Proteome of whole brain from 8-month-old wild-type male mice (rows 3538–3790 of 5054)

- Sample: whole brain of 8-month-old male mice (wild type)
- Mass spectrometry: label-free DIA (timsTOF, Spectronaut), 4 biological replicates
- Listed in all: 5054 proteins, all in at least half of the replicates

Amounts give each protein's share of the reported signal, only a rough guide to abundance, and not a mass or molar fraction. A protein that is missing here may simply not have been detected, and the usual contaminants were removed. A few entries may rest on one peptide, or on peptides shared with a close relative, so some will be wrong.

Phaf1 (Phagosome assembly factor 1) [Q922R1]: 16 ppm; Tm9sf3 (Transmembrane 9 superfamily member 3) [Q9ET30]: 16 ppm; Dock1 (Dedicator of cytokinesis protein 1) [Q8BUR4]: 16 ppm; Ccdc88a (Girdin) [Q5SNZ0]: 16 ppm; Gns (N-acetylglucosamine-6-sulfatase) [Q8BFR4]: 16 ppm; Timm8b (Mitochondrial import inner membrane translocase subunit Tim8 B) [P62077]: 16 ppm; Ttbk1 (Tau-tubulin kinase 1) [Q6PCN3]: 16 ppm; Bud31 (Protein BUD31 homolog) [Q6PGH1]: 16 ppm; Kndc1 (Kinase non-catalytic C-lobe domain-containing protein 1) [Q0KK55]: 16 ppm; S100a16 (Protein S100-A16) [Q9D708]: 16 ppm; Agpat5 (1-acyl-sn-glycerol-3-phosphate acyltransferase epsilon) [Q9D1E8]: 16 ppm; Aimp2 (Aminoacyl tRNA synthase complex-interacting multifunctional protein 2) [Q8R010]: 16 ppm; Homer2 (Homer protein homolog 2) [Q9QWW1]: 16 ppm; Itgb2 (Integrin beta-2) [P11835]: 16 ppm; Cntn4 (Contactin-4) [Q69Z26]: 16 ppm; Eef1e1 (Eukaryotic translation elongation factor 1 epsilon-1) [Q9D1M4]: 16 ppm; Ngly1 (Peptide-N(4)-(N-acetyl-beta-glucosaminyl)asparagine amidase) [Q9JI78]: 16 ppm; Arfip1 (Arfaptin-1) [G5E8V9]: 16 ppm; Ehd2 (EH domain-containing protein 2) [Q8BH64]: 16 ppm; Hypk (Huntingtin-interacting protein K) [Q9CR41]: 16 ppm; Ears2 (Nondiscriminating glutamyl-tRNA synthetase EARS2, mitochondrial) [Q9CXJ1]: 15 ppm; Uck1 (Uridine-cytidine kinase 1) [P52623]: 15 ppm; Elavl4 (ELAV-like protein 4) [Q61701]: 15 ppm; Kidins220 (Kinase D-interacting substrate 220) [A0A1Y7VME9]: 15 ppm; Tra2a (Transformer-2 protein homolog alpha) [Q6PFR5]: 15 ppm; Myl6b (Myosin light chain 6B) [Q8CI43]: 15 ppm; Umps (Uridine 5'-monophosphate synthase) [P13439]: 15 ppm; Omp (Olfactory marker protein) [Q64288]: 15 ppm; Mrps16 (Small ribosomal subunit protein bS16m) [Q9CPX7]: 15 ppm; Trip12 (E3 ubiquitin-protein ligase TRIP12) [G5E870]: 15 ppm.
Znrd2 (Protein ZNRD2) [P56873]: 15 ppm; Arf4 (ADP-ribosylation factor 4) [P61750]: 15 ppm; Q9CYS6 (Uncharacterized protein C2orf72 homolog): 15 ppm; Coq8a (Atypical kinase COQ8A, mitochondrial) [Q60936]: 15 ppm; Rcn1 (Reticulocalbin-1) [Q05186]: 15 ppm; Syt11 (Synaptotagmin-11) [Q9R0N3]: 15 ppm; Tenm2 (Teneurin-2) [Q9WTS5]: 15 ppm; Slc20a2 (Sodium-dependent phosphate transporter 2) [Q80UP8]: 15 ppm; Ppp1r14a (Protein phosphatase 1 regulatory subunit 14A) [Q91VC7]: 15 ppm; Fbxo6 (F-box only protein 6) [Q9QZN4]: 15 ppm; Prr7 (Proline-rich protein 7) [Q3V0I2]: 15 ppm; Babam1 (BRISC and BRCA1-A complex member 1) [Q3UI43]: 15 ppm; Vamp7 (Vesicle-associated membrane protein 7) [P70280]: 15 ppm; Tmsb10 (Thymosin beta-10) [Q6ZWY8]: 15 ppm; Emc4 (ER membrane protein complex subunit 4) [Q9CZX9]: 15 ppm; Zc3h7b (Zinc finger CCCH type-containing 7B) [F8VPP8]: 15 ppm; Iba57 (Iron-sulfur cluster assembly factor IBA57, mitochondrial) [Q8CAK1]: 15 ppm; Sec24a (Protein transport protein Sec24A) [Q3U2P1]: 15 ppm; Ighg1 (Ig gamma-1 chain C region secreted form) [A0A075B5P4]: 15 ppm; Nanp (N-acylneuraminate-9-phosphatase) [Q9CPT3]: 15 ppm; Sh3bgrl2 (SH3 domain-binding glutamic acid-rich-like protein 2) [Q8BG73]: 15 ppm; Supt16h (FACT complex subunit SPT16) [Q920B9]: 15 ppm; Tsc22d1 (TSC22 domain family protein 1) [D3Z0V7]: 15 ppm; Stmn3 (Stathmin-3) [O70166]: 15 ppm; Nup133 (Nuclear pore complex protein Nup133) [Q8R0G9]: 15 ppm; Kctd4 (BTB/POZ domain-containing protein KCTD4) [Q9D7X1]: 15 ppm; Cyp51a1 (Lanosterol 14-alpha demethylase) [Q8K0C4]: 15 ppm; Itih4 (Inter alpha-trypsin inhibitor, heavy chain 4) [A6X935]: 15 ppm; Sntb2 (Beta-2-syntrophin) [Q61235]: 15 ppm; Ube2q1 (Ubiquitin-conjugating enzyme E2 Q1) [Q7TSS2]: 15 ppm.
H1-1 (Histone H1.1) [P43275]: 15 ppm; Pten (Phosphatidylinositol 3,4,5-trisphosphate 3-phosphatase and dual-specificity protein phosphatase PTEN) [O08586]: 15 ppm; Zdhhc5 (Palmitoyltransferase ZDHHC5) [Q8VDZ4]: 15 ppm; Mb21d2 (Protein MB21D2) [D3Z742]: 15 ppm; Cnot3 (CCR4-NOT transcription complex subunit 3) [Q8K0V4]: 15 ppm; Ccz1 (Vacuolar fusion protein CCZ1 homolog) [Q8C1Y8]: 15 ppm; Tyro3 (Tyrosine-protein kinase receptor TYRO3) [P55144]: 15 ppm; Rlbp1 (Retinaldehyde-binding protein 1) [Q9Z275]: 15 ppm; Commd9 (COMM domain-containing protein 9) [Q8K2Q0]: 15 ppm; Smarca4 (SWI/SNF-related matrix-associated actin-dependent regulator of chromatin subfamily A member 4) [Q3TKT4]: 15 ppm; Ate1 (Arginyl-tRNA--protein transferase 1) [A0A1L1SQ41]: 15 ppm; Polr2b (DNA-directed RNA polymerase II subunit RPB2) [Q8CFI7]: 15 ppm; Pgm2 (Phosphopentomutase) [Q7TSV4]: 15 ppm; Sema4a (Semaphorin-4A) [Q62178]: 15 ppm; Tspan2 (Tetraspanin-2) [Q922J6]: 15 ppm; Naprt (Nicotinate phosphoribosyltransferase) [Q8CC86]: 15 ppm; Cars2 (Probable cysteine--tRNA ligase, mitochondrial) [Q8BYM8]: 15 ppm; Mrps30 (Large ribosomal subunit protein mL65) [Q9D0G0]: 15 ppm; Cpsf7 (Cleavage and polyadenylation specificity factor subunit 7) [Q8BTV2]: 15 ppm; Dad1 (Dolichyl-diphosphooligosaccharide--protein glycosyltransferase subunit DAD1) [P61804]: 15 ppm; Q9D9H8 (Mitochondrial protein C2orf69 homolog): 15 ppm; Cav1 (Caveolin-1) [P49817]: 15 ppm; Diaph2 (Protein diaphanous homolog 2) [O70566]: 15 ppm; Zranb2 (Zinc finger Ran-binding domain-containing protein 2) [Q9R020]: 15 ppm; Srpra (Signal recognition particle receptor subunit alpha) [Q9DBG7]: 15 ppm; Golm2 (Protein GOLM2) [Q6P2L7]: 15 ppm; Slc22a17 (Solute carrier family 22 member 17) [Q9D9E0]: 15 ppm; Rras2 (Ras-related protein R-Ras2) [P62071]: 15 ppm; Lrrfip2 (Leucine-rich repeat flightless-interacting protein 2) [A0A1L1SSC0]: 15 ppm; Ube4a (Ubiquitin conjugation factor E4 A) [G3X9Y5]: 15 ppm.
Ankrd34a (Ankyrin repeat domain 34A) [B2RW11]: 15 ppm; Itpk1 (Inositol-tetrakisphosphate 1-kinase) [Q8BYN3]: 15 ppm; Fbxl20 (F-box/LRR-repeat protein 20) [Q9CZV8]: 15 ppm; Clip3 (CAP-Gly domain-containing linker protein 3) [B9EHT4]: 15 ppm; Pdzd8 (PDZ domain-containing protein 8) [B9EJ80]: 15 ppm; Znfx1 (NFX1-type zinc finger-containing protein 1) [Q8R151]: 15 ppm; Ptgds (Prostaglandin-H2 D-isomerase) [O09114]: 15 ppm; Arl6 (ADP-ribosylation factor-like protein 6) [O88848]: 15 ppm; Dyrk1a (Dual specificity tyrosine-phosphorylation-regulated kinase 1A) [Q61214]: 15 ppm; Tcof1 (Treacle protein) [O08784]: 15 ppm; Kazn (Kazrin) [Q69ZS8]: 15 ppm; Bag3 (BAG family molecular chaperone regulator 3) [Q9JLV1]: 14 ppm; Cacnb3 (Voltage-dependent L-type calcium channel subunit beta-3) [P54285]: 14 ppm; Parp1 (Poly [ADP-ribose] polymerase) [Q921K2]: 14 ppm; Hapln3 (Hyaluronan and proteoglycan link protein 3) [Q80WM5]: 14 ppm; Bmpr2 (Bone morphogenetic protein receptor type-2) [O35607]: 14 ppm; Afg1l (AFG1-like ATPase) [Q3V384]: 14 ppm; Cd34 (Hematopoietic progenitor cell antigen CD34) [Q64314]: 14 ppm; Ggact (Gamma-glutamylaminecyclotransferase) [Q923B0]: 14 ppm; Gjb6 (Gap junction beta-6 protein) [P70689]: 14 ppm; Acbd3 (Golgi resident protein GCP60) [Q8BMP6]: 14 ppm; Shfl (Shiftless antiviral inhibitor of ribosomal frameshifting protein homolog) [Q8CAK3]: 14 ppm; Mrpl46 (Large ribosomal subunit protein mL46) [Q9EQI8]: 14 ppm; Tbrg4 (FAST kinase domain-containing protein 4) [Q91YM4]: 14 ppm; Mrpl50 (Large ribosomal subunit protein mL50) [Q8VDT9]: 14 ppm; Apc (Adenomatous polyposis coli protein) [Q61315]: 14 ppm; Hsbp1 (Heat shock factor-binding protein 1) [Q9CQZ1]: 14 ppm; Napepld (N-acyl-phosphatidylethanolamine-hydrolyzing phospholipase D) [Q8BH82]: 14 ppm; Washc1 (WASH complex subunit 1) [Q8VDD8]: 14 ppm; Fdps (Farnesyl pyrophosphate synthase) [Q920E5]: 14 ppm.
Plrg1 (Pleiotropic regulator 1) [Q922V4]: 14 ppm; Ciao2b (Cytosolic iron-sulfur assembly component 2B) [Q9D187]: 14 ppm; Mrpl53 (Large ribosomal subunit protein mL53) [Q9D1H8]: 14 ppm; Sh2d5 (SH2 domain-containing protein 5) [Q8JZW5]: 14 ppm; Sf3b4 (Splicing factor 3B subunit 4) [Q8QZY9]: 14 ppm; Tprkb (EKC/KEOPS complex subunit Tprkb) [Q8QZZ7]: 14 ppm; Fhl2 (Four and a half LIM domains protein 2) [O70433]: 14 ppm; Hax1 (HCLS1-associated protein X-1) [O35387]: 14 ppm; Dr1 (Protein Dr1) [Q91WV0]: 14 ppm; Celf5 (CUGBP, Elav-like family member 5) [D3Z4C5]: 14 ppm; Dhx36 (ATP-dependent DNA/RNA helicase DHX36) [Q8VHK9]: 14 ppm; Stk38l (Serine/threonine-protein kinase 38-like) [Q7TSE6]: 14 ppm; Rtn4rl2 (Reticulon-4 receptor-like 2) [Q7M6Z0]: 14 ppm; Ttc39c (Tetratricopeptide repeat protein 39C) [Q8VE09]: 14 ppm; Smad4 (Mothers against decapentaplegic homolog 4) [P97471]: 14 ppm; Mcee (Methylmalonyl-CoA epimerase, mitochondrial) [Q9D1I5]: 14 ppm; Dus3l (tRNA-dihydrouridine(47) synthase) [A0A0R4IZY9]: 14 ppm; Shc3 (SHC-transforming protein 3) [A0A5F8MPM1]: 14 ppm; Eml4 (Echinoderm microtubule-associated protein-like 4) [A0A0R4J0H0]: 14 ppm; Klhl22 (Kelch-like protein 22) [Q99JN2]: 14 ppm; Prkab2 (5'-AMP-activated protein kinase subunit beta-2) [Q6PAM0]: 14 ppm; Ntng2 (Netrin-G2) [Q8R4F1]: 14 ppm; Rps27 (Small ribosomal subunit protein eS27) [Q6ZWU9]: 14 ppm; Pum1 (Pumilio homolog 1) [Q80U78]: 14 ppm; Clns1a (Methylosome subunit pICln) [Q61189]: 14 ppm; C1qtnf4 (Complement C1q tumor necrosis factor-related protein 4) [Q8R066]: 14 ppm; Msto1 (Protein misato homolog 1) [Q2YDW2]: 14 ppm; Ube2f (NEDD8-conjugating enzyme UBE2F) [Q9CY34]: 14 ppm; Mycbp2 (E3 ubiquitin-protein ligase MYCBP2) [Q7TPH6]: 14 ppm; Clec2l (C-type lectin domain family 2 member L) [P0C7M9]: 14 ppm.
Rnf11 (RING finger protein 11) [Q9QYK7]: 14 ppm; Slc6a7 (Sodium-dependent proline transporter) [Q6PGE7]: 14 ppm; Maip1 (m-AAA protease-interacting protein 1, mitochondrial) [Q8BHE8]: 14 ppm; Bag2 (BAG family molecular chaperone regulator 2) [Q91YN9]: 14 ppm; Snrk (SNF-related serine/threonine-protein kinase) [Q8VDU5]: 14 ppm; Znf385a (Zinc finger protein 385A) [Q8VD12]: 14 ppm; Fnbp1l (Formin-binding protein 1-like) [Q8K012]: 14 ppm; Arglu1 (Arginine and glutamate-rich protein 1) [Q3UL36]: 14 ppm; Zyg11b (Protein zyg-11 homolog B) [Q3UFS0]: 14 ppm; Tpmt (Thiopurine S-methyltransferase) [O55060]: 14 ppm; Psd (PH and SEC7 domain-containing protein 1) [Q5DTT2]: 14 ppm; Chn1 (N-chimaerin) [Q91V57]: 14 ppm; Jmy (Junction-mediating and -regulatory protein) [Q9QXM1]: 14 ppm; Tstd3 (Thiosulfate sulfurtransferase/rhodanese-like domain-containing protein 3) [Q9D0B5]: 14 ppm; Selenof (Selenoprotein F) [Q9ERR7]: 14 ppm; Tns3 (Tensin-3) [Q5SSZ5]: 14 ppm; Rb1cc1 (RB1-inducible coiled-coil protein 1) [Q9ESK9]: 14 ppm; Gbf1 (Golgi-specific brefeldin A-resistance guanine nucleotide exchange factor 1) [Q6DFZ1]: 14 ppm; Dpp8 (Dipeptidyl peptidase 8) [Q80YA7]: 14 ppm; Lrrfip1 (Leucine-rich repeat flightless-interacting protein 1) [A0A087WPK3]: 14 ppm; Gca (Grancalcin) [Q8VC88]: 14 ppm; Gc (Vitamin D-binding protein) [P21614]: 14 ppm; Nucb2 (Nucleobindin-2) [P81117]: 14 ppm; Gba1 (Lysosomal acid glucosylceramidase) [P17439]: 13 ppm; Rem2 (GTP-binding protein REM 2) [Q8VEL9]: 13 ppm; Cpsf1 (Cleavage and polyadenylation specificity factor subunit 1) [Q9EPU4]: 13 ppm; Dpp7 (Dipeptidyl peptidase 2) [Q9ET22]: 13 ppm; Syt6 (Synaptotagmin-6) [Q9R0N8]: 13 ppm; Abcf3 (ATP-binding cassette sub-family F member 3) [Q8K268]: 13 ppm; Ppp1r16b (Protein phosphatase 1 regulatory inhibitor subunit 16B) [Q8VHQ3]: 13 ppm.
Tacc2 (Transforming acidic coiled-coil-containing protein 2) [E9Q8T1]: 13 ppm; Fam120b (Constitutive coactivator of peroxisome proliferator-activated receptor gamma) [Q6RI63]: 13 ppm; Sec11c (Signal peptidase complex catalytic subunit SEC11C) [Q9D8V7]: 13 ppm; Vwa1 (von Willebrand factor A domain-containing protein 1) [Q8R2Z5]: 13 ppm; Grik2 (Glutamate receptor ionotropic, kainate 2) [P39087]: 13 ppm; H2-D1 (H-2 class I histocompatibility antigen, D-B alpha chain) [P01899]: 13 ppm; Tmcc2 (Transmembrane and coiled-coil domains protein 2) [Q80W04]: 13 ppm; Ppat (Amidophosphoribosyltransferase) [Q8CIH9]: 13 ppm; Prkag2 (5'-AMP-activated protein kinase subunit gamma-2) [Q91WG5]: 13 ppm; Lrfn4 (Leucine-rich repeat and fibronectin type-III domain-containing protein 4) [Q80XU8]: 13 ppm; Tfcp2 (Alpha-globin transcription factor CP2) [Q9ERA0]: 13 ppm; Sema4b (Semaphorin-4B) [Q62179]: 13 ppm; Nlgn1 (Neuroligin-1) [Q99K10]: 13 ppm; Pnn (Pinin) [O35691]: 13 ppm; Edil3 (EGF-like repeat and discoidin I-like domain-containing protein 3) [O35474]: 13 ppm; Kcnj3 (G protein-activated inward rectifier potassium channel 1) [P63250]: 13 ppm; Maged1 (Melanoma-associated antigen D1) [Q9QYH6]: 13 ppm; Ctsl (Procathepsin L) [P06797]: 13 ppm; Arfgap3 (ADP-ribosylation factor GTPase-activating protein 3) [Q9D8S3]: 13 ppm; Mrpl38 (Large ribosomal subunit protein mL38) [Q8K2M0]: 13 ppm; Map4k3 (Mitogen-activated protein kinase kinase kinase kinase 3) [Q99JP0]: 13 ppm; Rbm12 (RNA-binding protein 12) [Q8R4X3]: 13 ppm; Grk6 (G protein-coupled receptor kinase 6) [O70293]: 13 ppm; Fkbp5 (Peptidyl-prolyl cis-trans isomerase FKBP5) [Q64378]: 13 ppm; Anp32e (Acidic leucine-rich nuclear phosphoprotein 32 family member E) [P97822]: 13 ppm; Naa50 (N-alpha-acetyltransferase 50) [Q6PGB6]: 13 ppm; Rer1 (Protein RER1) [Q9CQU3]: 13 ppm; Sv2c (Synaptic vesicle glycoprotein 2C) [Q69ZS6]: 13 ppm; Nt5c3b (7-methylguanosine phosphate-specific 5'-nucleotidase) [Q3UFY7]: 13 ppm; Robo2 (Roundabout homolog 2) [Q7TPD3]: 13 ppm.
Nsmf (NMDA receptor synaptonuclear signaling and neuronal migration factor) [Q99NF2]: 13 ppm; Smarca1 (SWI/SNF-related matrix-associated actin-dependent regulator of chromatin subfamily A member 1) [Q6PGB8]: 13 ppm; Enpp5 (Ectonucleotide pyrophosphatase/phosphodiesterase family member 5) [Q9EQG7]: 13 ppm; Ctss (Cathepsin S) [O70370]: 13 ppm; Sltm (SAFB-like transcription modulator) [Q8CH25]: 13 ppm; Fgfr1op2 (FGFR1 oncogene partner 2 homolog) [Q9CRA9]: 13 ppm; Lamp2 (Lysosome-associated membrane glycoprotein 2) [P17047]: 13 ppm; Larp6 (La-related protein 6) [Q8BN59]: 13 ppm; Mrps35 (Small ribosomal subunit protein mS35) [Q8BJZ4]: 13 ppm; Ptpmt1 (Phosphatidylglycerophosphatase and protein-tyrosine phosphatase 1) [Q66GT5]: 13 ppm; Ehbp1 (EH domain-binding protein 1) [Q69ZW3]: 13 ppm; Zwint (Outer kinetochore KNL1 complex subunit ZWINT) [Q9CQU5]: 13 ppm; Cdk5rap3 (CDK5 regulatory subunit-associated protein 3) [Q99LM2]: 13 ppm; Mrpl39 (Large ribosomal subunit protein mL39) [Q9JKF7]: 13 ppm; Rps29 (Small ribosomal subunit protein uS14) [P62274]: 13 ppm; Habp4 (Intracellular hyaluronan-binding protein 4) [Q9JKS5]: 13 ppm; Col1a2 (Collagen alpha-2(I) chain) [Q01149]: 13 ppm; Itga6 (Integrin alpha-6) [Q61739]: 13 ppm; Baz1b (Tyrosine-protein kinase BAZ1B) [Q9Z277]: 13 ppm; Vps39 (Vam6/Vps39-like protein) [Q8R5L3]: 13 ppm; Ica1 (Islet cell autoantigen 1) [P97411]: 13 ppm; Thtpa (Thiamine-triphosphatase) [Q8JZL3]: 13 ppm; Vars2 (Valine--tRNA ligase, mitochondrial) [Q3U2A8]: 13 ppm; Gm56451 (Predicted gene, 56451) [A0A338P6I9]: 13 ppm; Sardh (Sarcosine dehydrogenase, mitochondrial) [Q99LB7]: 13 ppm; Ttc3 (E3 ubiquitin-protein ligase TTC3) [O88196]: 13 ppm; Hdac5 (Histone deacetylase 5) [Q9Z2V6]: 13 ppm; Qrsl1 (Glutamyl-tRNA(Gln) amidotransferase subunit A, mitochondrial) [Q9CZN8]: 13 ppm; Exoc6 (Exocyst complex component 6) [Q8R313]: 13 ppm; Rock1 (Rho-associated protein kinase 1) [P70335]: 13 ppm.
Poldip3 (Polymerase delta-interacting protein 3) [Q8BG81]: 13 ppm; Brcc3 (Lys-63-specific deubiquitinase BRCC36) [P46737]: 13 ppm; Khdrbs2 (KH domain-containing, RNA-binding, signal transduction-associated protein 2) [Q9WU01]: 13 ppm; Snx7 (Sorting nexin-7) [F8WI30]: 13 ppm; Pnpla6 (Patatin-like phospholipase domain-containing protein 6) [Q3TRM4]: 13 ppm; Pisd (Phosphatidylserine decarboxylase proenzyme, mitochondrial) [Q8BSF4]: 13 ppm; Atp6v0c (V-type proton ATPase 16 kDa proteolipid subunit c) [P63082]: 13 ppm; Ubxn7 (UBX domain-containing protein 7) [Q6P5G6]: 13 ppm; Abtb3 (Ankyrin repeat- and BTB/POZ domain-containing protein 3) [Q6GQW0]: 13 ppm; Znf512 (Zinc finger protein 512) [Q69Z99]: 13 ppm; Rab33b (Ras-related protein Rab-33B) [O35963]: 13 ppm; Ppp4r4 (Serine/threonine-protein phosphatase 4 regulatory subunit 4) [Q8C0Y0]: 13 ppm; Erbin (Erbin) [Q80TH2]: 13 ppm.